# L-lactate dehydrogenase (lldD) in Pseudomonas putida

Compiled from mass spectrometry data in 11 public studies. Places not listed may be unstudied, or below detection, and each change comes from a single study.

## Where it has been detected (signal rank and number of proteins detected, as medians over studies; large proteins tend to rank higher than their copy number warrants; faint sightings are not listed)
- cultured cells; no. 750 of 2100 (8 studies, middle half 590 to 910)

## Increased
- engineered Pseudomonas putida KT2440 strain grown in M9 minimal medium; L-malate added to D-alanine vs D-alanine alone: 3.2× (n=3)
- cells of engineered Pseudomonas putida KT2440 strains; evolved strain LSM1 vs parental strain JE3692, both in high sugar mixture medium: 4.7× (n=4)
- cells of engineered Pseudomonas putida KT2440 strains; high sugar mixture vs glucose minimal medium, evolved strain LSM1: 20× (n=4)
- Pseudomonas putida KT2440 wild-type cells carrying plasmid pTE518; 1 g/L isoprenol vs glucose: 1.8× (n=2)
- Pseudomonas putida KT2440 wild-type cells carrying plasmid pTE518; 2 g/L isoprenol vs glucose: 2.3× (n=2)
- Pseudomonas putida KT2440 engineered strain 2595; 24 h vs 8 h in deepwell plates: 1.9× (n=3)
- Pseudomonas putida KT2440 engineered strain 2595; 48 h vs 8 h in deepwell plates: 2.1× (n=3); this study has 2 more such comparisons

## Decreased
- engineered Pseudomonas putida KT2440 strain 2162 cells; gacA deletion vs parent strain: quantified only in parent 2162 (n=4)
- engineered Pseudomonas putida KT2440 strain grown in M9 minimal medium; p-coumarate added to D-alanine and L-malate vs D-alanine and L-malate alone: 2.2× (n=3)
- Pseudomonas putida KT2440 strain HGL0496 cultured in M9 glucose medium; isoprenol vs no isoprenol: 1.7× (n=3)
- Pseudomonas putida KT2440 strain HGL0500 cultured in M9 glucose medium; isoprenol vs no isoprenol: 1.7× (n=3)
- Pseudomonas putida KT2440 strain HGL0638 cultured in M9 glucose medium; isoprenol vs no isoprenol: 1.7× (n=3)
- Pseudomonas putida KT2440 strain HGL0640 cultured in M9 glucose medium; isoprenol vs no isoprenol: 3.2× (n=3)